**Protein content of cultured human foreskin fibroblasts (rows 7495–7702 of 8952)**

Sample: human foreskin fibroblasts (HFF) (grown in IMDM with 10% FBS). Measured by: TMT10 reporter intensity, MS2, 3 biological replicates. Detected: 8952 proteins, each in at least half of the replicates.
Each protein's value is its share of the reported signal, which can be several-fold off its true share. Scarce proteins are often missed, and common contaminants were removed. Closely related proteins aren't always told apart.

| gene name | protein name | amount (ppm) |
| --- | --- | --- |
| TMTC4 | Protein O-mannosyl-transferase TMTC4 | 8 |
| FPGS | Folylpolyglutamate synthase, mitochondrial | 8 |
| ZNF358 | Zinc finger protein 358 | 8 |
| MGAT5 | Alpha-1,6-mannosylglycoprotein 6-beta-N-acetylglucosaminyltransferase A | 8 |
| HMX1 | Homeobox protein HMX1 | 8 |
| MAP3K3 | Mitogen-activated protein kinase kinase kinase 3 | 8 |
| CAPN15 | Calpain-15 | 8 |
| SMYD2 | N-lysine methyltransferase SMYD2 | 8 |
| GSTT1 | Glutathione S-transferase theta-1 | 8 |
| EPHA7 | Ephrin type-A receptor 7 | 7.9 |
| TMEM179B | Transmembrane protein 179B | 7.9 |
| ZNF195 | Zinc finger protein 195 | 7.9 |
| SLC27A6 | Long-chain fatty acid transport protein 6 | 7.9 |
| KANSL2 | KAT8 regulatory NSL complex subunit 2 | 7.9 |
| SORCS1 | VPS10 domain-containing receptor SorCS1 | 7.9 |
| LRRC45 | Leucine-rich repeat-containing protein 45 | 7.9 |
| FBXO45 | F-box/SPRY domain-containing protein 1 | 7.9 |
| KLHL22 | Kelch-like protein 22 | 7.9 |
| ACVR2B | Activin receptor type-2B | 7.9 |
| MED28 | Mediator of RNA polymerase II transcription subunit 28 | 7.9 |
| PRELID1 | PRELI domain-containing protein 1, mitochondrial | 7.9 |
| TMEM106B | Transmembrane protein 106B | 7.9 |
| GRPR | Gastrin-releasing peptide receptor | 7.9 |
| EFCAB7 | EF-hand calcium-binding domain-containing protein 7 | 7.8 |
| LHFPL2 | LHFPL tetraspan subfamily member 2 protein | 7.8 |
| TRPV2 | Transient receptor potential cation channel subfamily V member 2 | 7.8 |
| ZZZ3 | ZZ-type zinc finger-containing protein 3 | 7.8 |
| MAL2 | Protein MAL2 | 7.8 |
| ZNHIT2 | Zinc finger HIT domain-containing protein 2 | 7.8 |
| HLA-B | HLA class I histocompatibility antigen, B alpha chain | 7.8 |
| GPATCH2 | G patch domain-containing protein 2 | 7.8 |
| XRCC3 | DNA repair protein XRCC3 | 7.8 |
| SPATA2L | Spermatogenesis-associated protein 2-like protein | 7.8 |
| KLC3 | Kinesin light chain 3 | 7.8 |
| BBS4 | BBSome complex member BBS4 | 7.8 |
| ING5 | Inhibitor of growth protein 5 | 7.8 |
| CNTN1 | Contactin-1 | 7.7 |
| TEAD4 | Transcriptional enhancer factor TEF-3 | 7.7 |
| NPTX2 | Neuronal pentraxin-2 | 7.7 |
| GFRA1 | GDNF family receptor alpha-1 | 7.7 |
| SNRNP35 | U11/U12 small nuclear ribonucleoprotein 35 kDa protein | 7.7 |
| VRK3 | Serine/threonine-protein kinase VRK3 | 7.7 |
| JAG1 | Protein jagged-1 | 7.7 |
| CLIC6 | Chloride intracellular channel protein 6 | 7.7 |
| YIPF1 | Protein YIPF1 | 7.7 |
| ZNF655 | Zinc finger protein 655 | 7.7 |
| HEXD | Hexosaminidase D | 7.7 |
| NOL12 | Nucleolar protein 12 | 7.7 |
| RASSF8 | Ras association domain-containing protein 8 | 7.7 |
| LMBRD1 | Lysosomal cobalamin transport escort protein LMBD1 | 7.7 |
| FIRRM | FIGNL1-interacting regulator of recombination and mitosis | 7.7 |
| RBM23 | Probable RNA-binding protein 23 | 7.7 |
| JPH1 | Junctophilin-1 | 7.7 |
| ZNF865 | Zinc finger protein 865 | 7.7 |
| FBXO5 | F-box only protein 5 | 7.7 |
| MED21 | Mediator of RNA polymerase II transcription subunit 21 | 7.7 |
| ZNF554 | Zinc finger protein 554 | 7.7 |
| ZNF777 | Zinc finger protein 777 | 7.6 |
| TRIM39 | E3 ubiquitin-protein ligase TRIM39 | 7.6 |
| TNK1 | Non-receptor tyrosine-protein kinase TNK1 | 7.6 |
| TPST2 | Protein-tyrosine sulfotransferase 2 | 7.6 |
| RAB39B | Ras-related protein Rab-39B | 7.6 |
| AIG1 | Androgen-induced gene 1 protein | 7.6 |
| TEX2 | Testis-expressed protein 2 | 7.6 |
| SLC6A6 | Sodium- and chloride-dependent taurine transporter | 7.6 |
| PRKAB2 | 5'-AMP-activated protein kinase subunit beta-2 | 7.5 |
| TRO | Trophinin | 7.5 |
| ZNF738 | Zinc finger protein 738 | 7.5 |
| OTUD3 | OTU domain-containing protein 3 | 7.5 |
| CCDC127 | Coiled-coil domain-containing protein 127 | 7.5 |
| COQ6 | Ubiquinone biosynthesis monooxygenase COQ6, mitochondrial | 7.5 |
| TBC1D22A | TBC1 domain family member 22A | 7.5 |
| SLC30A6 | Zinc transporter 6 | 7.5 |
| CAB39L | Calcium-binding protein 39-like | 7.5 |
| NANP | N-acylneuraminate-9-phosphatase | 7.5 |
| TM7SF3 | Transmembrane 7 superfamily member 3 | 7.5 |
| ABI3BP | Target of Nesh-SH3 | 7.5 |
| SNRNP48 | U11/U12 small nuclear ribonucleoprotein 48 kDa protein | 7.5 |
| HECW2 | E3 ubiquitin-protein ligase HECW2 | 7.5 |
| SARDH | Sarcosine dehydrogenase, mitochondrial | 7.5 |
| USP42 | Ubiquitin carboxyl-terminal hydrolase 42 | 7.5 |
| SULT1A1 | Sulfotransferase 1A1 | 7.5 |
| ZSCAN25 | Zinc finger and SCAN domain-containing protein 25 | 7.5 |
| MAFG | Transcription factor MafG | 7.5 |
| ZDBF2 | DBF4-type zinc finger-containing protein 2 | 7.4 |
| RFK | Riboflavin kinase | 7.4 |
| ASF1B | Histone chaperone ASF1B | 7.4 |
| ORM1 | Alpha-1-acid glycoprotein 1 | 7.4 |
| TTC7B | Tetratricopeptide repeat protein 7B | 7.4 |
| VWF | von Willebrand factor | 7.4 |
| ARV1 | Protein ARV1 | 7.4 |
| FAM161A | Protein FAM161A | 7.4 |
| TAF12 | Transcription initiation factor TFIID subunit 12 | 7.4 |
| GGT7 | Glutathione hydrolase 7 | 7.4 |
| PRSS12 | Neurotrypsin | 7.4 |
| NDUFB1 | NADH dehydrogenase [ubiquinone] 1 beta subcomplex subunit 1 | 7.4 |
| GEN1 | Flap endonuclease GEN homolog 1 | 7.4 |
| TDG | G/T mismatch-specific thymine DNA glycosylase | 7.4 |
| TRNP1 | TMF-regulated nuclear protein 1 | 7.4 |
| AHR | Aryl hydrocarbon receptor | 7.4 |
| FAM83B | Protein FAM83B | 7.3 |
| YBEY | Endoribonuclease YbeY | 7.3 |
| PAGR1 | PAXIP1-associated glutamate-rich protein 1 | 7.3 |
| ANKS3 | Ankyrin repeat and SAM domain-containing protein 3 | 7.3 |
| CASP10 | Caspase-10 | 7.3 |
| ZFPM1 | Zinc finger protein ZFPM1 | 7.3 |
| POLL | DNA polymerase lambda | 7.3 |
| SOX21 | Transcription factor SOX-21 | 7.3 |
| CLEC19A | C-type lectin domain family 19 member A | 7.3 |
| CPM | Carboxypeptidase M | 7.3 |
| ZNF689 | Zinc finger protein 689 | 7.3 |
| ARHGEF26 | Rho guanine nucleotide exchange factor 26 | 7.3 |
| NOG | Noggin | 7.3 |
| LRP6 | Low-density lipoprotein receptor-related protein 6 | 7.3 |
| VPS37C | Vacuolar protein sorting-associated protein 37C | 7.3 |
| CCDC102A | Coiled-coil domain-containing protein 102A | 7.3 |
| MDM4 | Protein Mdm4 | 7.3 |
| CYP26A1 | Cytochrome P450 26A1 | 7.3 |
| AP4B1 | AP-4 complex subunit beta-1 | 7.3 |
| EOLA2/EOLA1 | Protein EOLA2 | 7.2 |
| IFT43 | Intraflagellar transport protein 43 homolog | 7.2 |
| ELMO1 | Engulfment and cell motility protein 1 | 7.2 |
| CCM2 | Cerebral cavernous malformations 2 protein | 7.2 |
| MAP4K2 | Mitogen-activated protein kinase kinase kinase kinase 2 | 7.2 |
| RNF170 | E3 ubiquitin-protein ligase RNF170 | 7.2 |
| FRZB | Secreted frizzled-related protein 3 | 7.2 |
| PTPRU | Receptor-type tyrosine-protein phosphatase U | 7.2 |
| PANK3 | Pantothenate kinase 3 | 7.2 |
| MKNK1 | MAP kinase-interacting serine/threonine-protein kinase 1 | 7.2 |
| SGCE | Epsilon-sarcoglycan | 7.1 |
| STARD3NL | STARD3 N-terminal-like protein | 7.1 |
| MCL1 | Induced myeloid leukemia cell differentiation protein Mcl-1 | 7.1 |
| FBXO42 | F-box only protein 42 | 7.1 |
| ZNF740 | Zinc finger protein 740 | 7.1 |
| CEP89 | Centrosomal protein of 89 kDa | 7.1 |
| HEXIM2 | Protein HEXIM2 | 7.1 |
| ATP8A1 | Phospholipid-transporting ATPase IA | 7.1 |
| ZBED5 | Zinc finger BED domain-containing protein 5 | 7.1 |
| MRPS14 | Small ribosomal subunit protein uS14m | 7.1 |
| HMBOX1 | Homeobox-containing protein 1 | 7.1 |
| FBXW8 | F-box/WD repeat-containing protein 8 | 7 |
| FBXW9 | F-box/WD repeat-containing protein 9 | 7 |
| SCAPER | S phase cyclin A-associated protein in the endoplasmic reticulum | 7 |
| CCDC77 | Coiled-coil domain-containing protein 77 | 7 |
| USF2 | Upstream stimulatory factor 2 | 7 |
| NDUFAF6 | NADH dehydrogenase (ubiquinone) complex I, assembly factor 6 | 7 |
| TICRR | Treslin | 7 |
| ABCC5 | ATP-binding cassette sub-family C member 5 | 7 |
| TOX | Thymocyte selection-associated high mobility group box protein TOX | 7 |
| ZNF35 | Zinc finger protein 35 | 7 |
| SPIN2B/SPIN2A | Spindlin-2B | 7 |
| TMPPE | Transmembrane protein with metallophosphoesterase domain | 7 |
| ZNF589 | Zinc finger protein 589 | 7 |
| NRCAM | Neuronal cell adhesion molecule | 6.9 |
| METTL2A | tRNA N(3)-cytidine methyltransferase METTL2A | 6.9 |
| ZNF141 | Zinc finger protein 141 | 6.9 |
| ZBTB8A | Zinc finger and BTB domain-containing protein 8A | 6.9 |
| CD40 | Tumor necrosis factor receptor superfamily member 5 | 6.9 |
| FAM111A | Serine protease FAM111A | 6.9 |
| ZNF625 | Zinc finger protein 625 | 6.9 |
| NAB1 | NGFI-A-binding protein 1 | 6.9 |
| MRPL33 | Large ribosomal subunit protein bL33m | 6.9 |
| BBS5 | BBSome complex member BBS5 | 6.9 |
| PFKFB4 | 6-phosphofructo-2-kinase/fructose-2,6-bisphosphatase 4 | 6.9 |
| ZC3H3 | Zinc finger CCCH domain-containing protein 3 | 6.9 |
| TFPT | TCF3 fusion partner | 6.9 |
| ATRIP | ATR-interacting protein | 6.9 |
| TMEM161A | Transmembrane protein 161A | 6.9 |
| SNAP47 | Synaptosomal-associated protein 47 | 6.9 |
| BTBD1 | BTB/POZ domain-containing protein 1 | 6.9 |
| ABTB3 | Ankyrin repeat- and BTB/POZ domain-containing protein 3 | 6.9 |
| GPM6B | Glycoprotein M6B | 6.9 |
| MRGBP | MRG/MORF4L-binding protein | 6.8 |
| DERL2 | Derlin-2 | 6.8 |
| MAN2C1 | Alpha-mannosidase 2C1 | 6.8 |
| MLPH | Melanophilin | 6.8 |
| MAP2K5 | Dual specificity mitogen-activated protein kinase kinase 5 | 6.8 |
| WIPF1 | WAS/WASL-interacting protein family member 1 | 6.8 |
| ZIC2 | Zinc finger protein ZIC 2 | 6.8 |
| ABHD13 | Protein ABHD13 | 6.8 |
| NPRL2 | GATOR1 complex protein NPRL2 | 6.8 |
| CLTCL1 | Clathrin heavy chain 2 | 6.8 |
| ADAMTS7 | A disintegrin and metalloproteinase with thrombospondin motifs 7 | 6.8 |
| CTDSP1 | Carboxy-terminal domain RNA polymerase II polypeptide A small phosphatase 1 | 6.7 |
| MYH7/MYH3 | Myosin-7 | 6.7 |
| JAM2 | Junctional adhesion molecule B | 6.7 |
| JPH2 | Junctophilin-2 | 6.7 |
| FBXO10 | F-box only protein 10 | 6.7 |
| FHIP1B | FHF complex subunit HOOK-interacting protein 1B | 6.7 |
| TNFRSF10D | Tumor necrosis factor receptor superfamily member 10D | 6.7 |
| ALKBH7 | Alpha-ketoglutarate-dependent dioxygenase alkB homolog 7, mitochondrial | 6.7 |
| DNLZ | DNL-type zinc finger protein | 6.7 |
| DDA1 | DET1- and DDB1-associated protein 1 | 6.7 |
| LENG9 | Leukocyte receptor cluster member 9 | 6.7 |
| RSAD1 | Radical S-adenosyl methionine domain-containing protein 1, mitochondrial | 6.7 |
| PRPF40B | Pre-mRNA-processing factor 40 homolog B | 6.7 |
| NACC2 | Nucleus accumbens-associated protein 2 | 6.7 |
| SIK2 | Serine/threonine-protein kinase SIK2 | 6.7 |
| ZFAND3 | AN1-type zinc finger protein 3 | 6.7 |
| TNK2 | Activated CDC42 kinase 1 | 6.7 |
| PEX12 | Peroxisome assembly protein 12 | 6.6 |
| EFNB2 | Ephrin-B2 | 6.6 |
| ANGPTL3 | Angiopoietin-related protein 3 | 6.6 |
| PBLD | Phenazine biosynthesis-like domain-containing protein | 6.6 |
| SFT2D2 | Vesicle transport protein SFT2B | 6.6 |
| SUPT7L | STAGA complex 65 subunit gamma | 6.6 |
| PDE3A | cGMP-inhibited 3',5'-cyclic phosphodiesterase 3A | 6.6 |
| BRINP1 | BMP/retinoic acid-inducible neural-specific protein 1 | 6.6 |